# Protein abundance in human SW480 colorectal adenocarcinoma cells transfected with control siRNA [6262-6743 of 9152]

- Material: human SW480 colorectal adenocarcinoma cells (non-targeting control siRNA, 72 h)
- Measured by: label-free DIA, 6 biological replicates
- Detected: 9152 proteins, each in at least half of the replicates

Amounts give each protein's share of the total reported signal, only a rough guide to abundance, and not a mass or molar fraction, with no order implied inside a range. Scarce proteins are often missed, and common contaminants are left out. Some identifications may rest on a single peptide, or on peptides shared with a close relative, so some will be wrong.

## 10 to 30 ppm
- ACAD10 Acyl-CoA dehydrogenase family member 10
- ACAP1 Arf-GAP with coiled-coil, ANK repeat and PH domain-containing protein 1
- ACD Adrenocortical dysplasia protein homolog
- ACOT11 Acyl-coenzyme A thioesterase 11
- ACOT4 Peroxisomal succinyl-coenzyme A thioesterase
- ACOX3 Peroxisomal acyl-coenzyme A oxidase 3
- ACVR1 Activin receptor type-1
- AIRIM AFG2-interacting ribosome maturation factor
- ALAS1 5-aminolevulinate synthase, non-specific, mitochondrial
- ALG10B Dol-P-Glc:Glc(2)Man(9)GlcNAc(2)-PP-Dol alpha-1,2-glucosyltransferase
- ALG12 Dol-P-Man:Man(7)GlcNAc(2)-PP-Dol alpha-1,6-mannosyltransferase
- ALKBH1 Nucleic acid dioxygenase ALKBH1
- ALKBH6 Probable RNA/DNA demethylase ALKBH6
- AMMECR1L AMMECR1-like protein
- ANAPC10 Anaphase-promoting complex subunit 10
- ANKIB1 Ankyrin repeat and IBR domain-containing protein 1
- ANTXR1 Anthrax toxin receptor 1
- AP5S1 AP-5 complex subunit sigma-1
- APPL2 DCC-interacting protein 13-beta
- ARHGAP10 Rho GTPase-activating protein 10
- ARHGAP26 Rho GTPase-activating protein 26
- ARHGAP32 Rho GTPase-activating protein 32
- ARHGAP5 Rho GTPase-activating protein 5
- ARK2N Protein ARK2N
- ARL6 ADP-ribosylation factor-like protein 6
- ARMC5 Armadillo repeat-containing protein 5
- ARMC9 LisH domain-containing protein ARMC9
- ASB3 Ankyrin repeat and SOCS box protein 3
- ATAT1 Alpha-tubulin N-acetyltransferase 1
- ATF2 Cyclic AMP-dependent transcription factor ATF-2
- ATF7 Cyclic AMP-dependent transcription factor ATF-7
- ATG4A Cysteine protease ATG4A
- ATRN Attractin
- ATXN7L3B Ataxin-7-like protein 3B
- B3GNT2 N-acetyllactosaminide beta-1,3-N-acetylglucosaminyltransferase 2
- B4GALT3 Beta-1,4-galactosyltransferase 3
- BCL2L2 Bcl-2-like protein 2
- BCLAF3 BCLAF1 and THRAP3 family member 3
- BEND3 BEN domain-containing protein 3
- BIRC2 Baculoviral IAP repeat-containing protein 2
- BMP2K BMP-2-inducible protein kinase
- BOK Bcl-2-related ovarian killer protein
- BORCS5 BLOC-1-related complex subunit 5
- BPGM Bisphosphoglycerate mutase
- BRMS1L Breast cancer metastasis-suppressor 1-like protein
- BTN2A1 Butyrophilin subfamily 2 member A1
- BTRC F-box/WD repeat-containing protein 1A
- C15orf39 Uncharacterized protein C15orf39
- C15orf40 UPF0235 protein C15orf40
- C2CD3 C2 domain-containing protein 3
- C3orf33 Protein C3orf33
- C3orf38 Uncharacterized protein C3orf38
- C5orf22 UPF0489 protein C5orf22
- CACTIN Splicing factor Cactin
- CAMSAP2 Calmodulin-regulated spectrin-associated protein 2
- CASC3 Protein CASC3
- CASP9 Caspase-9
- CASZ1 Zinc finger protein castor homolog 1
- CCDC117 Coiled-coil domain-containing protein 117
- CCDC120 Coiled-coil domain-containing protein 120
- CCDC88A Girdin
- CCDC88C Protein Daple
- CCDC92 Coiled-coil domain-containing protein 92
- CCND3 G1/S-specific cyclin-D3
- CCP110 Centriolar coiled-coil protein of 110 kDa
- CDAN1 Codanin-1
- CDC37L1 Hsp90 co-chaperone Cdc37-like 1
- CDK11A Cyclin-dependent kinase 11A
- CEACAM1 Cell adhesion molecule CEACAM1
- CENPL Centromere protein L
- CEP120 Centrosomal protein of 120 kDa
- CEP350 Centrosome-associated protein 350
- CFAP36 Cilia- and flagella-associated protein 36
- CFAP45 Cilia- and flagella-associated protein 45
- CHD6 Chromodomain-helicase-DNA-binding protein 6
- CIAO3 Cytosolic iron-sulfur assembly component 3
- CLCC1 Chloride channel CLIC-like protein 1
- CLIC5 Chloride intracellular channel protein 5
- CLK1 Dual specificity protein kinase CLK1
- CLK4 Dual specificity protein kinase CLK4
- CLOCK Circadian locomoter output cycles protein kaput
- CMTM4 CKLF-like MARVEL transmembrane domain-containing protein 4
- CNNM2 Metal transporter CNNM2
- CNPY4 Protein canopy homolog 4
- CNTNAP1 Contactin-associated protein 1
- COA1 Cytochrome c oxidase assembly factor 1 homolog
- COL13A1 Collagen alpha-1(XIII) chain
- COMTD1 Catechol O-methyltransferase domain-containing protein 1
- COQ7 NADPH-dependent 3-demethoxyubiquinone 3-hydroxylase, mitochondrial
- CORO2B Coronin-2B
- COX18 Cytochrome c oxidase assembly protein COX18, mitochondrial
- CPEB2 Cytoplasmic polyadenylation element-binding protein 2
- CPNE7 Copine-7
- CRACR2A EF-hand calcium-binding domain-containing protein 4B
- CRCP DNA-directed RNA polymerase III subunit RPC9
- CROT Peroxisomal carnitine O-octanoyltransferase
- CRTC2 CREB-regulated transcription coactivator 2
- CTCF Transcriptional repressor CTCF
- CTDSP1 Carboxy-terminal domain RNA polymerase II polypeptide A small phosphatase 1
- CYB5R4 Cytochrome b5 reductase 4
- CYSRT1 Cysteine-rich tail protein 1
- DAB2IP Disabled homolog 2-interacting protein
- DAPK3 Death-associated protein kinase 3
- DCP2 m7GpppN-mRNA hydrolase
- DDX59 Probable ATP-dependent RNA helicase DDX59
- DEF6 Differentially expressed in FDCP 6 homolog
- DENND11 DENN domain-containing protein 11
- DGCR8 Microprocessor complex subunit DGCR8
- DIP2A Disco-interacting protein 2 homolog A
- DIS3L DIS3-like exonuclease 1
- DMAC2 Distal membrane-arm assembly complex protein 2
- DMXL1 DmX-like protein 1
- DNAH6 Dynein axonemal heavy chain 6
- DNAJC16 DnaJ homolog subfamily C member 16
- DNAJC5 DnaJ homolog subfamily C member 5
- DONSON Protein downstream neighbor of Son
- DPAGT1 UDP-N-acetylglucosamine--dolichyl-phosphate N-acetylglucosaminephosphotransferase
- DPP8 Dipeptidyl peptidase 8
- DSTYK Dual serine/threonine and tyrosine protein kinase
- DTX2 Probable E3 ubiquitin-protein ligase DTX2
- DUSP6 Dual specificity protein phosphatase 6
- DYNLT2B Dynein light chain Tctex-type protein 2B
- E2F6 Transcription factor E2F6
- EDEM3 ER degradation-enhancing alpha-mannosidase-like protein 3
- EDRF1 Erythroid differentiation-related factor 1
- EEF1AKMT1 EEF1A lysine methyltransferase 1
- EGLN1 Egl nine homolog 1
- EIF4ENIF1 Eukaryotic translation initiation factor 4E transporter
- EMSY BRCA2-interacting transcriptional repressor EMSY
- EPB41L4A Band 4.1-like protein 4A
- ERCC4 DNA repair endonuclease XPF
- ERF ETS domain-containing transcription factor ERF
- ERO1B ERO1-like protein beta
- ESRRA Steroid hormone receptor ERR1
- F8A1 40-kDa huntingtin-associated protein
- FAM114A1 Protein NOXP20
- FAM117B Protein FAM117B
- FAM120C Constitutive coactivator of PPAR-gamma-like protein 2
- FAM193A Protein FAM193A
- FAM3A Protein FAM3A
- FAM83F Protein FAM83F
- FAM8A1 Protein FAM8A1
- FANCA Fanconi anemia group A protein
- FANCG Fanconi anemia group G protein
- FARS2 Phenylalanine--tRNA ligase, mitochondrial
- FASTKD3 FAST kinase domain-containing protein 3, mitochondrial
- FBXL6 F-box/LRR-repeat protein 6
- FBXO11 F-box only protein 11
- FBXO28 F-box only protein 28
- FCHO2 F-BAR domain only protein 2
- FDX2 Ferredoxin-2, mitochondrial
- FGF13 Fibroblast growth factor 13
- FHIP1B FHF complex subunit HOOK-interacting protein 1B
- FIG4 Polyphosphoinositide phosphatase
- FIRRM FIGNL1-interacting regulator of recombination and mitosis
- FOXJ3 Forkhead box protein J3
- FOXM1 Forkhead box protein M1
- FRAS1 Extracellular matrix organizing protein FRAS1
- FSAF1 40S small subunit processome assembly factor 1
- FYN Tyrosine-protein kinase Fyn
- FZD6 Frizzled-6
- GLCE D-glucuronyl C5-epimerase
- GLRX2 Glutaredoxin-2, mitochondrial
- GMIP GEM-interacting protein
- GMPR GMP reductase 1
- GNA12 Guanine nucleotide-binding protein subunit alpha-12
- GNG10 Guanine nucleotide-binding protein G(I)/G(S)/G(O) subunit gamma-10
- GOLGA1 Golgin subfamily A member 1
- GPAT3 Glycerol-3-phosphate acyltransferase 3
- GPATCH4 G patch domain-containing protein 4
- GPN2 GPN-loop GTPase 2
- GPR108 Protein GPR108
- GPR179 Probable G-protein coupled receptor 179
- GPSM1 G-protein-signaling modulator 1
- GPX8 Probable glutathione peroxidase 8
- GRAMD1A Protein Aster-A
- GRPEL2 GrpE protein homolog 2, mitochondrial
- GSTCD Glutathione S-transferase C-terminal domain-containing protein
- GTPBP8 GTP-binding protein 8
- GUCY1A2 Guanylate cyclase soluble subunit alpha-2
- GUF1 Translation factor GUF1, mitochondrial
- H3-3A Histone H3.3
- HDAC4 Histone deacetylase 4
- HEATR5B HEAT repeat-containing protein 5B
- HECTD4 Probable E3 ubiquitin-protein ligase HECTD4
- HEMK2 Methyltransferase HEMK2
- HIGD1C HIG1 domain family member 1C
- HIVEP1 Zinc finger protein 40
- HNF4A Hepatocyte nuclear factor 4-alpha
- HOXB7 Homeobox protein Hox-B7
- HOXB8 Homeobox protein Hox-B8
- HOXB9 Homeobox protein Hox-B9
- IFNGR1 Interferon gamma receptor 1
- IFT22 Intraflagellar transport protein 22 homolog
- IFT56 Intraflagellar transport protein 56
- IFT70A Intraflagellar transport protein 70A
- ING1 Inhibitor of growth protein 1
- ING2 Inhibitor of growth protein 2
- INIP SOSS complex subunit C
- INPP4A Inositol polyphosphate-4-phosphatase type I A
- IRAG1 Inositol 1,4,5-triphosphate receptor associated 1
- IRF6 Interferon regulatory factor 6
- ITFG1 T-cell immunomodulatory protein
- ITFG2 KICSTOR complex protein ITFG2
- ITPKC Inositol-trisphosphate 3-kinase C
- ITPRIP Inositol 1,4,5-trisphosphate receptor-interacting protein
- KAT8 Histone acetyltransferase KAT8
- KBTBD4 Kelch repeat and BTB domain-containing protein 4
- KCNAB2 Voltage-gated potassium channel subunit beta-2
- KDM2B Lysine-specific demethylase 2B
- KHK Ketohexokinase
- KIF16B Kinesin-like protein KIF16B
- KIF18B Kinesin-like protein KIF18B
- KIF21A Kinesin-like protein KIF21A
- KIFAP3 Kinesin-associated protein 3
- KIRREL1 Kin of IRRE-like protein 1
- KLHL40 Kelch-like protein 40
- KRTCAP2 Dolichyl-diphosphooligosaccharide--protein glycosyltransferase subunit KCP2
- L3MBTL2 Lethal(3)malignant brain tumor-like protein 2
- LACTB Serine beta-lactamase-like protein LACTB, mitochondrial
- LAMP3 Lysosome-associated membrane glycoprotein 3
- LARP6 La-related protein 6
- LIN9 Protein lin-9 homolog
- LMTK2 Serine/threonine-protein kinase LMTK2
- LPIN2 Phosphatidate phosphatase LPIN2
- LPIN3 Phosphatidate phosphatase LPIN3
- LRIF1 Ligand-dependent nuclear receptor-interacting factor 1
- MAB21L4 Protein mab-21-like 4
- MALSU1 Mitochondrial assembly of ribosomal large subunit protein 1
- MAML1 Mastermind-like protein 1
- MAN2B2 Epididymis-specific alpha-mannosidase
- MANBA Beta-mannosidase
- MAP3K4 Mitogen-activated protein kinase kinase kinase 4
- MB21D2 Nucleotidyltransferase MB21D2
- MBD4 Methyl-CpG-binding domain protein 4
- MCEE Methylmalonyl-CoA epimerase, mitochondrial
- MCRIP2 MAPK regulated corepressor interacting protein 2
- MED11 Mediator of RNA polymerase II transcription subunit 11
- MED22 Mediator of RNA polymerase II transcription subunit 22
- METTL2A tRNA N(3)-cytidine methyltransferase METTL2A
- MFGE8 Lactadherin
- MGMT Methylated-DNA--protein-cysteine methyltransferase
- MIF4GD MIF4G domain-containing protein
- MLLT11 Protein AF1q
- MMP24OS Protein MMP24OS
- MPV17L2 Mpv17-like protein 2
- MRPL52 Large ribosomal subunit protein mL52
- MRTFA Myocardin-related transcription factor A
- MSRA Mitochondrial peptide methionine sulfoxide reductase
- MTFR1 Mitochondrial fission regulator 1
- MTFR1L Mitochondrial fission regulator 1-like
- MTHFSD Methenyltetrahydrofolate synthase domain-containing protein
- MTIF3 Translation initiation factor IF-3, mitochondrial
- MTMR12 Myotubularin-related protein 12
- MTMR4 Phosphatidylinositol-3,5-bisphosphate 3-phosphatase MTMR4
- MTTP Microsomal triglyceride transfer protein large subunit
- MVP Major vault protein
- MYC Myc proto-oncogene protein
- MYL9 Myosin regulatory light polypeptide 9
- MYO5B Unconventional myosin-Vb
- MZT1 Mitotic-spindle organizing protein 1
- NAAA N-acylethanolamine-hydrolyzing acid amidase
- NADK2 NAD kinase 2, mitochondrial
- NANP N-acylneuraminate-9-phosphatase
- NCBP2AS2 Protein NCBP2AS2
- NDUFAF5 Arginine-hydroxylase NDUFAF5, mitochondrial
- NDUFAF6 NADH dehydrogenase (ubiquinone) complex I, assembly factor 6
- NKD1 Protein naked cuticle homolog 1
- NOCT Nocturnin
- NOL12 Nucleolar protein 12
- NPM2 Nucleoplasmin-2
- NPRL3 GATOR1 complex protein NPRL3
- NR1H2 Oxysterols receptor LXR-beta
- NR2C2 Nuclear receptor subfamily 2 group C member 2
- NRP2 Neuropilin-2
- NTHL1 Endonuclease III-like protein 1
- OGDHL 2-oxoglutarate dehydrogenase-like, mitochondrial
- P4HTM Transmembrane prolyl 4-hydroxylase
- PAAT ATPase PAAT
- PALM Paralemmin-1
- PAN2 PAN2-PAN3 deadenylation complex catalytic subunit PAN2
- PAPSS2 Bifunctional 3'-phosphoadenosine 5'-phosphosulfate synthase 2
- PATZ1 POZ-, AT hook-, and zinc finger-containing protein 1
- PAX6 Paired box protein Pax-6
- PCDH1 Protocadherin-1
- PDCD2 Programmed cell death protein 2
- PDLIM3 PDZ and LIM domain protein 3
- PEX13 Peroxisomal membrane protein PEX13
- PFKFB3 6-phosphofructo-2-kinase/fructose-2,6-bisphosphatase 3
- PHF1 PHD finger protein 1
- PHKA1 Phosphorylase b kinase regulatory subunit alpha, skeletal muscle isoform
- PHLDB3 Pleckstrin homology-like domain family B member 3
- PHYH Phytanoyl-CoA dioxygenase, peroxisomal
- PIGK GPI-anchor transamidase
- PIP4K2A Phosphatidylinositol 5-phosphate 4-kinase type-2 alpha
- PITPNC1 Cytoplasmic phosphatidylinositol transfer protein 1
- PLAU Urokinase-type plasminogen activator
- PLBD1 Phospholipase B-like 1
- PLGRKT Plasminogen receptor (KT)
- PLSCR1 Phospholipid scramblase 1
- PLXNA4 Plexin-A4
- POGK Pogo transposable element with KRAB domain
- POGLUT2 Protein O-glucosyltransferase 2
- POLR2M DNA-directed RNA polymerase II subunit GRINL1A
- POLR3K DNA-directed RNA polymerase III subunit RPC10
- POMT1 Protein O-mannosyl-transferase 1
- POTEF POTE ankyrin domain family member F
- PPARD Peroxisome proliferator-activated receptor delta
- PPFIA3 Liprin-alpha-3
- PPP1R12C Protein phosphatase 1 regulatory subunit 12C
- PRDM15 PR domain zinc finger protein 15
- PRMT9 Protein arginine N-methyltransferase 9
- PRPF40B Pre-mRNA-processing factor 40 homolog B
- PRR11 Proline-rich protein 11
- PSG9 Pregnancy-specific beta-1-glycoprotein 9
- PTAR1 Protein prenyltransferase alpha subunit repeat-containing protein 1
- PTCD2 Pentatricopeptide repeat-containing protein 2, mitochondrial
- PTPRA Receptor-type tyrosine-protein phosphatase alpha
- PUS3 tRNA pseudouridine(38/39) synthase
- PUSL1 tRNA pseudouridine synthase-like 1
- PYROXD1 Pyridine nucleotide-disulfide oxidoreductase domain-containing protein 1
- QSER1 Glutamine and serine-rich protein 1
- RAB11FIP4 Rab11 family-interacting protein 4
- RAB19 Ras-related protein Rab-19
- RAB24 Ras-related protein Rab-24
- RAB27B Ras-related protein Rab-27B
- RAD1 Cell cycle checkpoint protein RAD1
- RANBP10 Ran-binding protein 10
- RANBP6 Ran-binding protein 6
- RASSF7 Ras association domain-containing protein 7
- RAVER2 Ribonucleoprotein PTB-binding 2
- RC3H2 Roquin-2
- RCE1 CAAX prenyl protease 2
- RDH10 Retinol dehydrogenase 10
- RECQL4 ATP-dependent DNA helicase Q4
- RFX2 DNA-binding protein RFX2
- RHOBTB3 Rho-related BTB domain-containing protein 3
- RILPL2 RILP-like protein 2
- RIOK1 Serine/threonine-protein kinase RIO1
- RIPK2 Receptor-interacting serine/threonine-protein kinase 2
- RIPK4 Receptor-interacting serine/threonine-protein kinase 4
- RMND5A E3 ubiquitin-protein transferase RMND5A
- RNASEH1 Ribonuclease H1
- RNF14 E3 ubiquitin-protein ligase RNF14
- RNF167 E3 ubiquitin-protein ligase RNF167
- RNF169 E3 ubiquitin-protein ligase RNF169
- RNF175 RING finger protein 175
- RNF185 E3 ubiquitin-protein ligase RNF185
- RNF216 E3 ubiquitin-protein ligase RNF216
- RNF34 E3 ubiquitin-protein ligase RNF34
- ROR2 Tyrosine-protein kinase transmembrane receptor ROR2
- RUSC1 AP-4 complex accessory subunit RUSC1
- SAMD4B Protein Smaug homolog 2
- SAP30 Histone deacetylase complex subunit SAP30
- SAP30L Histone deacetylase complex subunit SAP30L
- SC5D Lathosterol oxidase
- SCAI Protein SCAI
- SCAP Sterol regulatory element-binding protein cleavage-activating protein
- SDHAF2 Succinate dehydrogenase assembly factor 2, mitochondrial
- SDR39U1 Epimerase family protein SDR39U1
- SEC14L1 SEC14-like protein 1
- SEMA4C Semaphorin-4C
- SENP1 Sentrin-specific protease 1
- SERPINB2 Plasminogen activator inhibitor 2
- SGMS1 Phosphatidylcholine:ceramide cholinephosphotransferase 1
- SH3BP2 SH3 domain-binding protein 2
- SH3BP5L SH3 domain-binding protein 5-like
- SH3D19 SH3 domain-containing protein 19
- SHANK2 SH3 and multiple ankyrin repeat domains protein 2
- SHROOM1 Protein Shroom1
- SIL1 Nucleotide exchange factor SIL1
- SIMC1 SUMO-interacting motif-containing protein 1
- SIRPA Tyrosine-protein phosphatase non-receptor type substrate 1
- SIVA1 Apoptosis regulatory protein Siva
- SKA2 Spindle and kinetochore-associated protein 2
- SLC23A2 Solute carrier family 23 member 2
- SLC25A25 Mitochondrial adenyl nucleotide antiporter SLC25A25
- SLC25A30 Kidney mitochondrial carrier protein 1
- SLC26A2 Sulfate transporter
- SLC30A9 Proton-coupled zinc antiporter SLC30A9, mitochondrial
- SLC35B4 Nucleotide sugar transporter SLC35B4
- SLC39A10 Zinc transporter ZIP10
- SLC41A2 Solute carrier family 41 member 2
- SLC66A3 Solute carrier family 66 member 3
- SLC9A1 Sodium/hydrogen exchanger 1
- SMIM12 Small integral membrane protein 12
- SMYD4 Protein-lysine N-methyltransferase SMYD4
- SNAPC1 snRNA-activating protein complex subunit 1
- SNIP1 Smad nuclear-interacting protein 1
- SNX19 Sorting nexin-19
- SP100 Nuclear autoantigen Sp-100
- SPA17 Sperm surface protein Sp17
- SPANXB1 Sperm protein associated with the nucleus on the X chromosome B1
- SPHK1 Sphingosine kinase 1
- SSX2IP Afadin- and alpha-actinin-binding protein
- STK32C Serine/threonine-protein kinase 32C
- STX18 Syntaxin-18
- SUFU Suppressor of fused homolog
- SYNGR3 Synaptogyrin-3
- SYTL4 Synaptotagmin-like protein 4
- TADA1 Transcriptional adapter 1
- TBC1D22B TBC1 domain family member 22B
- TBCE Tubulin-specific chaperone E
- TBCK TBC domain-containing protein kinase-like protein
- TCF25 Ribosome quality control complex subunit TCF25
- TEDC1 Tubulin epsilon and delta complex protein 1
- TENT4B Terminal nucleotidyltransferase 4B
- TEX261 Protein TEX261
- TFPT TCF3 fusion partner
- TGFB1 Transforming growth factor beta-1 proprotein
- THEMIS2 Protein THEMIS2
- TIFA TRAF-interacting protein with FHA domain-containing protein A
- TLK2 Serine/threonine-protein kinase tousled-like 2
- TM7SF3 Transmembrane 7 superfamily member 3
- TMCO4 Transmembrane and coiled-coil domain-containing protein 4
- TMEM128 Transmembrane protein 128
- TMEM237 Transmembrane protein 237
- TMEM50A Transmembrane protein 50A
- TMEM9B Transmembrane protein 9B
- TNFRSF1B Tumor necrosis factor receptor superfamily member 1B
- TNRC6A Trinucleotide repeat-containing gene 6A protein
- TNRC6B Trinucleotide repeat-containing gene 6B protein
- TOMM7 Mitochondrial import receptor subunit TOM7 homolog
- TONSL Tonsoku-like protein
- TOP3B DNA topoisomerase 3-beta-1
- TPST1 Protein-tyrosine sulfotransferase 1
- TRAPPC10 Trafficking protein particle complex subunit 10
- TRAPPC9 Trafficking protein particle complex subunit 9
- TRMT61B tRNA (adenine(58)-N(1))-methyltransferase, mitochondrial
- TRPV4 Transient receptor potential cation channel subfamily V member 4
- TRUB2 Pseudouridylate synthase TRUB2, mitochondrial
- TSEN2 tRNA-splicing endonuclease subunit Sen2
- TSPAN1 Tetraspanin-1
- TSPAN4 Tetraspanin-4
- TTC21B Tetratricopeptide repeat protein 21B
- TTC33 Tetratricopeptide repeat protein 33
- TTC5 Tetratricopeptide repeat protein 5
- TTC7A Tetratricopeptide repeat protein 7A
- TTF1 Transcription termination factor 1
- TUBB1 Tubulin beta-1 chain
- TUBB4A Tubulin beta-4A chain
- TUBGCP5 Gamma-tubulin complex component 5
- TVP23B Golgi apparatus membrane protein TVP23 homolog B
- TWNK Twinkle mtDNA helicase
- TWSG1 Twisted gastrulation protein homolog 1
- TXNL4A Thioredoxin-like protein 4A
- TYSND1 Peroxisomal leader peptide-processing protease
- UBE2B Ubiquitin-conjugating enzyme E2 B
- UBE2Q1 Ubiquitin-conjugating enzyme E2 Q1
- UBL3 Ubiquitin-like protein 3
- UBR3 E3 ubiquitin-protein ligase UBR3
- UCK1 Uridine-cytidine kinase 1
- ULK3 Serine/threonine-protein kinase ULK3
- UNC93B1 Protein unc-93 homolog B1
- USP6 Ubiquitin carboxyl-terminal hydrolase 6
- VASN Vasorin
- VDR Vitamin D3 receptor
- VPS37B Vacuolar protein sorting-associated protein 37B
- VRK3 Serine/threonine-protein kinase VRK3
- WDCP WD repeat and coiled-coil-containing protein
- WDR37 WD repeat-containing protein 37
- WDR47 WD repeat-containing protein 47
- WDR91 WD repeat-containing protein 91
- WRN Bifunctional 3'-5' exonuclease/ATP-dependent helicase WRN
- WWP2 NEDD4-like E3 ubiquitin-protein ligase WWP2
- XXYLT1 Xyloside xylosyltransferase 1
- XYLT2 Xylosyltransferase 2
- YIPF1 Protein YIPF1
- YPEL5 Protein yippee-like 5
- ZC3H7A Zinc finger CCCH domain-containing protein 7A
- ZCRB1 Zinc finger CCHC-type and RNA-binding motif-containing protein 1
- ZDHHC4 Palmitoyltransferase ZDHHC4
- ZFX Zinc finger X-chromosomal protein
- ZGRF1 5'-3' DNA helicase ZGRF1
- ZNF292 Zinc finger protein 292
- ZNF346 Zinc finger protein 346
- ZNF428 Zinc finger protein 428
- ZNF430 Zinc finger protein 430
- ZNF48 Zinc finger protein 48
- ZNF524 Zinc finger protein 524
- ZNF654 Zinc finger protein 654
- ZNF668 Zinc finger protein 668